ZFP91 E3 ubiquitin-protein ligase ZFP91 in Homo sapiens (entries 1 to 203 of 407)

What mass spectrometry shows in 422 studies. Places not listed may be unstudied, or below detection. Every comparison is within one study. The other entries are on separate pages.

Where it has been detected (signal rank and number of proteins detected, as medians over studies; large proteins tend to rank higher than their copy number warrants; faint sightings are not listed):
- NCI-H929 cells | no. 1900 of 8500 (1 study)
- EBC-1 cells | no. 1900 of 7100 (1 study)
- Merkel cell carcinoma xenograft tumor (Homo sapiens with Mus musculus) | no. 2300 of 11000 (1 study)
- MDA-MB-435 cells | no. 1000 of 2000 (1 study)
- SK-MEL-147 cells | no. 2100 of 8000 (1 study)
- NCI-H1975 cells | no. 2200 of 7900 (1 study)
- BLM cells | no. 2200 of 7700 (1 study)
- LPS141 cells | no. 2300 of 8200 (1 study)
- Panc 10.05 cells | no. 2000 of 5500 (1 study)
- prostate cancer cells | no. 2700 of 9600 (1 study)
- JJN-3 cells | no. 2500 of 8400 (1 study)
- SQ20B cells | no. 1600 of 3200 (1 study)
- iPSC-derived neuronal cells | no. 2500 of 7600 (1 study)
- PEO1 cells | no. 2200 of 6300 (1 study)
- imBMEP-A cells | no. 1700 of 3500 (1 study)
- THP-1 cells | no. 2200 of 6100 (5 studies, 650 to 3800)
- K029A cells | no. 2300 of 6600 (1 study)
- medulloblastoma tumor | no. 2600 of 8300 (1 study)
- T-ALL cells | no. 2500 of 7500 (1 study)
- iPSC-derived microglia | no. 2400 of 6500 (1 study)
- telencephalic organoids | no. 2300 of 5900 (1 study)
- SK-MEL-239 cells | no. 2000 of 4700 (1 study)
- THP-1 cells (Homo sapiens with Semliki Forest virus) | no. 2100 of 4900 (1 study)
- KG-1a cells | no. 2400 of 6000 (1 study)
- hematopoietic stem cells | no. 1800 of 3500 (1 study)
- neurons | no. 2300 of 5800 (1 study)
- NCI-H292 cells | no. 1400 of 2000 (1 study)
- neutrophils | no. 1600 of 2700 (2 studies, 1300 to 2000)
- double-positive cells | no. 2400 of 5800 (1 study)
- MD55A3 cells | no. 2700 of 7700 (1 study)
- SCC13 cells | no. 2100 of 4400 (1 study)
- MOLT-4 cells | no. 2200 of 5000 (1 study)
- Jurkat cells | no. 2700 of 7500 (8 studies, middle half 2300 to 3500)
- ERα-CALUX cells | no. 2200 of 4700 (1 study)
- HD-MB03 cells | no. 2100 of 4300 (2 studies, 1600 to 2700)
- SK-MEL-2 cells | no. 2900 of 8000 (1 study)
- MFM223 and MDA-MB-231 cells | no. 2700 of 6900 (1 study)
- CD8+ CAR-T cells | no. 2600 of 6400 (1 study)
- EA.hy926 cells | no. 2900 of 7900 (2 studies, 2400 to 3500)
- SW480 and SW620 cells | no. 2000 of 3700 (1 study)
- AC16 cells (Homo sapiens with Severe acute respiratory syndrome coronavirus 2) | no. 2200 of 4400 (1 study)
- LS180 cells | no. 3500 of 11000 (1 study)
- prostate tumor orthograft (Homo sapiens with Mus musculus) | no. 1800 of 3000 (1 study)
- cancer cell lines | no. 2900 of 7300 (1 study)
- MV4-11 cells | no. 2800 of 6700 (4 studies, 1500 to 4200)
- keratinocytes | no. 2200 of 4300 (1 study)
- NCI-H2030 cells | no. 3100 of 7900 (1 study)
- melanoma cells | no. 3000 of 7400 (1 study)
- skin fibroblasts | no. 2200 of 4100 (3 studies, 2000 to 3600)
- Hep3B2.1-7 cells | no. 2800 of 6600 (1 study)
- A431 cells | no. 3100 of 8000 (2 studies, 2500 to 3800)
- D283 Med cells | no. 3400 of 9600 (1 study)
- UM-UC-3 cells | no. 2500 of 5200 (1 study)
- BEAS-2B cells | no. 2500 of 5200 (2 studies, 1800 to 3300)
- SNU-423 cells | no. 2900 of 6600 (1 study)
- RS4;11 cells | no. 2700 of 5800 (1 study)
- CD34+ hematopoietic stem/progenitor cells | no. 3000 of 7000 (1 study)
- HaCaT cells | no. 3400 of 9000 (2 studies, 3400 to 3500)
- HCCLM3 cells | no. 2800 of 5800 (1 study)
- A549 cells (Homo sapiens with Human adenovirus C serotype 5) | no. 2700 of 5600 (1 study)
- LM2 cells | no. 3100 of 7400 (1 study)
- skeletal muscle | no. 2600 of 5100 (1 study)
- PSN1 cells | no. 3500 of 8900 (1 study)
- MDA-MB-468 cells | no. 3300 of 8200 (2 studies, 3200 to 3500)
- A549-ACE2 cells | no. 2900 of 6000 (2 studies, 2800 to 2900)
- SK-OV-3 cells | no. 2300 of 3900 (3 studies, 1100 to 2900)
- THP-1 macrophages (Homo sapiens with Vaccinia virus) | no. 3200 of 7200 (1 study)
- IMR-90 cells | no. 3400 of 8500 (1 study)
- SK-N-BE(2) cells | no. 3000 of 6600 (2 studies, 3000 to 3100)
- GAMG cells | no. 3200 of 7400 (1 study)
- A549-ACE2 cells (Homo sapiens with Severe acute respiratory syndrome coronavirus 2) | no. 2900 of 6000 (2 studies, 2700 to 3100)
- OCI-AML3 cells | no. 2700 of 5200 (2 studies, 2600 to 2800)
- Kasumi-1 cells | no. 2900 of 5900 (1 study)
- SK-BR-3 cells | no. 2800 of 5700 (2 studies, 2100 to 3600)
- HCT116 cells | no. 3000 of 6300 (15 studies, middle half 2800 to 4100)
- NB4 cells | no. 3000 of 6000 (1 study)
- A549-ACE2 cells (Homo sapiens with Severe acute respiratory syndrome-related coronavirus) | no. 2900 of 5700 (1 study)
- medulloblastoma | no. 3400 of 7700 (2 studies, 2600 to 4200)
- OCI-AML2 cells | no. 2800 of 5200 (2 studies, 2700 to 2800)
- pancreatic cancer cells | no. 3000 of 5900 (2 studies, 2300 to 3600)
- U-87 MG cells | no. 3300 of 7400 (3 studies, 1500 to 5600)
- MDA-MB-231 cells | no. 3000 of 5900 (19 studies, middle half 2600 to 3500)
- luminal progenitor cells | no. 3000 of 5800 (1 study)
- Caco-2 cells | no. 2800 of 5200 (1 study)
- NCI-H23 cells | no. 3000 of 6100 (2 studies, 2300 to 3800)
- PLB-985 cells | no. 3000 of 5900 (1 study)
- MM.1S cells | no. 3200 of 6800 (5 studies, 2200 to 3800)
- SEM cells | no. 3500 of 8100 (1 study)
- NCI-H1650 cells | no. 2300 of 3300 (1 study)
- Flp-In T-REx 293 cells | no. 3600 of 8300 (1 study)
- U2OS cells | no. 3400 of 7400 (7 studies, 1800 to 4000)
- KM12C cells | no. 3300 of 6800 (1 study)
- MM6 cells | no. 3100 of 5900 (1 study)
- OCI-AML5 cells | no. 3000 of 5900 (1 study)
- cerebral organoids | no. 3300 of 6800 (2 studies, 2400 to 4200)
- OMM2.3 cells | no. 2300 of 3300 (1 study)
- A375 cells | no. 3100 of 6100 (9 studies, middle half 3000 to 3800)
- HSMM-C3 cells | no. 2600 of 4100 (1 study)
- iPSC-derived neural cells | no. 3600 of 8300 (1 study)
- MOLM-13 cells | no. 3500 of 7600 (2 studies, 3100 to 3900)
- U937 cells | no. 3100 of 5800 (5 studies, 1900 to 3800)
- OVCAR-3 cells | no. 3800 of 8700 (2 studies, 3600 to 3900)
- A549-hACE2 cells (Homo sapiens with Severe acute respiratory syndrome coronavirus 2) | no. 3300 of 6700 (1 study)
- DLD-1 cells | no. 3600 of 7800 (4 studies, 2500 to 5400)
- SNU-C5 cells (Homo sapiens with Escherichia coli) | no. 3900 of 9100 (1 study)
- BT40 cells | no. 2800 of 4600 (1 study)
- 143B cells | no. 2700 of 4500 (1 study)
- THP-1 macrophages | no. 2900 of 5200 (4 studies, 2700 to 3200)
- NCI-H660 cells | no. 4000 of 9500 (1 study)
- GP2d cells | no. 3200 of 6200 (1 study)
- A549-hACE2 cells | no. 3400 of 6700 (1 study)
- SW620 cells | no. 3400 of 6800 (3 studies, 2900 to 3900)
- monocytes | no. 2600 of 3900 (1 study)
- neural progenitor cells | no. 3500 of 7300 (3 studies, 2400 to 3800)
- 1321N1 cells | no. 4300 of 11000 (1 study)
- EOL-1 cells | no. 3200 of 5900 (1 study)
- SIG-M5 cells | no. 3200 of 5800 (1 study)
- peripheral blood leukemia cells | no. 3100 of 5600 (3 studies, 3100 to 3300)
- HFF-1 cells | no. 3500 of 7200 (2 studies, 3400 to 3600)
- SNU-C5 cells | no. 3700 of 8000 (1 study)
- gastric cancer cell lines | no. 3600 of 7500 (1 study)
- Mono-Mac-6 cells | no. 3200 of 6000 (1 study)
- ML-2 cells | no. 3200 of 5800 (1 study)
- OECM-1 cells | no. 3400 of 6700 (1 study)
- MCF-7 cells | no. 3600 of 7400 (11 studies, middle half 2900 to 3900)
- peripheral blood AML blasts | no. 3100 of 5500 (1 study)
- HUVEC-CS cells | no. 3200 of 5900 (1 study)
- K562 cells | no. 3600 of 7400 (12 studies, middle half 3200 to 4000)
- LGG275 astrocytoma cells | no. 3100 of 5300 (1 study)
- Hs 578T cells | no. 3200 of 5800 (1 study)
- T47D cells | no. 3300 of 5900 (3 studies, 2800 to 3500)
- HPAC cells | no. 3300 of 6100 (1 study)
- LP-1 cells | no. 3800 of 8100 (1 study)
- BT-474 cells | no. 3300 of 6100 (3 studies, 3200 to 4600)
- A549 cells (Homo sapiens with Influenza A virus) | no. 4000 of 8800 (2 studies, 3000 to 5000)
- iPSC-derived retinal pigment epithelium | no. 3700 of 7600 (1 study)
- hTERT RPE-1 cells | no. 3800 of 7800 (2 studies)
- HL-60 cells | no. 3300 of 5700 (3 studies, 2600 to 4000)
- mobilized peripheral blood CD34+ cells | no. 3900 of 8300 (1 study)
- SK-N-BE(2) cells (Homo sapiens with Human alphaherpesvirus 3) | no. 3200 of 5600 (1 study)
- HAP1 cells | no. 3700 of 7200 (5 studies, 3100 to 5800)
- BT-20 cells | no. 3900 of 8100 (1 study)
- MCF10A cells | no. 3600 of 6800 (4 studies, 2500 to 3900)
- skin tumor | no. 3500 of 6500 (1 study)
- HLE-B3 cells | no. 3000 of 4600 (1 study)
- RKO cells | no. 3700 of 7300 (3 studies, 3300 to 4600)
- liver sinusoidal endothelial cells | no. 3600 of 6800 (1 study)
- leukemic stem/progenitor cells | no. 3900 of 7800 (1 study)
- PANC-1 cells | no. 3900 of 7800 (3 studies, 3700 to 4700)
- SUM159PT cells | no. 3400 of 6000 (4 studies, 2400 to 4200)
- NB1 cells | no. 4000 of 8300 (2 studies, 3900 to 4200)
- KCNR cells | no. 4100 of 8700 (1 study)
- SaOS-2 cells | no. 3300 of 5400 (2 studies, 2000 to 4500)
- low-grade serous ovarian carcinoma cell lines | no. 3300 of 5500 (1 study)
- HEK293T cells | no. 3700 of 6800 (14 studies, middle half 3400 to 4300)
- cultured cancer cells | no. 4100 of 8300 (1 study)
- pericytes (Homo sapiens with Severe acute respiratory syndrome coronavirus 2) | no. 3600 of 6500 (1 study)
- OCI-Ly1 cells | no. 4000 of 7900 (1 study)
- 293T cells (Homo sapiens with Severe acute respiratory syndrome coronavirus 2) | no. 3900 of 7600 (1 study)
- DAOY cells | no. 3800 of 7000 (1 study)
- pericytes (Homo sapiens with Human immunodeficiency virus 1 with Severe acute respiratory syndrome coronavirus 2) | no. 3600 of 6500 (1 study)
- RH36 cells | no. 2900 of 4300 (1 study)
- OPM-2 cells | no. 4100 of 8100 (1 study)
- RPMI-8226 cells | no. 3600 of 6200 (2 studies, 2200 to 4900)
- KMS-34 cells | no. 3100 of 4700 (1 study)
- bladder cancer cell lines | no. 3200 of 4900 (1 study)
- 22Rv1 cells | no. 3400 of 5600 (6 studies, 680 to 3900)
- AML cells | no. 3400 of 5700 (2 studies, 3300 to 3600)
- lymphoma cell lines | no. 4400 of 9100 (1 study)
- SW480 cells | no. 3900 of 7400 (6 studies, 1800 to 5500)
- myotubes | no. 3200 of 4800 (1 study)
- HepG2 cells | no. 4000 of 7500 (8 studies, middle half 3700 to 4300)
- naive T cells | no. 3400 of 5400 (1 study)
- ovarian tumor | no. 4100 of 8100 (2 studies, 4100 to 4200)
- SH-SY5Y cells | no. 4200 of 8400 (9 studies, middle half 3900 to 4500)
- choroid plexus organoids | no. 3700 of 6300 (1 study)
- NALM-6 cells | no. 4200 of 8100 (1 study)
- HEK293 cells | no. 3900 of 7100 (24 studies, middle half 3100 to 4200)
- VCaP cells | no. 3700 of 6300 (2 studies)
- Ewing sarcoma xenograft tumors (Homo sapiens with Mus musculus) | no. 3500 of 5600 (1 study)
- Caco-2 cells (Homo sapiens with Severe acute respiratory syndrome coronavirus 2) | no. 3100 of 4500 (1 study)
- MDA-MB-231-LM2 cells | no. 3500 of 5600 (1 study)
- Ramos cells | no. 3800 of 6600 (3 studies, 2700 to 4400)
- SKM-1 cells | no. 3600 of 6000 (1 study)
- AML blasts | no. 3300 of 5000 (1 study)
- VL-17A cells | no. 3700 of 6100 (1 study)
- AsPC-1 cells | no. 3800 of 6700 (1 study)
- Huh7 cells | no. 4000 of 7400 (5 studies, 2900 to 4900)
- JeKo-1 cells | no. 3500 of 5500 (1 study)
- 1BR3-hTERT cells | no. 4100 of 7400 (1 study)
- dermal fibroblasts | no. 3700 of 6100 (2 studies, 3400 to 4000)
- A673 cells | no. 3600 of 5900 (2 studies, 2900 to 4400)
- 293T cells | no. 4100 of 7600 (1 study)
- jejunal enteroids | no. 3900 of 6700 (1 study)
- H460 cells | no. 3900 of 6500 (1 study)
- A549 cells | no. 4100 of 7400 (15 studies, middle half 3500 to 4300)
- HEL cells | no. 3500 of 5500 (1 study)
- Huh7 cells (Homo sapiens with Severe acute respiratory syndrome coronavirus 2) | no. 4200 of 7600 (1 study)
- HFFF-TERT fibroblasts | no. 4000 of 6900 (2 studies, 3600 to 4300)
- embryonic stem cells | no. 4600 of 9300 (2 studies, 3300 to 5900)
- WM239A cells | no. 4100 of 7200 (1 study)
- memory T cells | no. 3600 of 5500 (1 study)
- mesenchymal stem cells | no. 4000 of 6900 (2 studies, 3800 to 4200)